Microtubule associated protein 1B (MAP1B) in Macaca fascicularis

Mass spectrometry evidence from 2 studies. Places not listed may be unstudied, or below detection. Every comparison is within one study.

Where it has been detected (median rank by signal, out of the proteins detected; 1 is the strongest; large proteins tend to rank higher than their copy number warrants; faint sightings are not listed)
- spinal cord [no. 28 of 5200 (1 study)]
- cerebral cortex [no. 37 of 5300 (1 study)]

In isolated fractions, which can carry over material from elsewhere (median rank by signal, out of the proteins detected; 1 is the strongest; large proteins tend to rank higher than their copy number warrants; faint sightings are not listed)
- cerebral cortex, synaptosomes [no. 180 of 7900 (1 study)]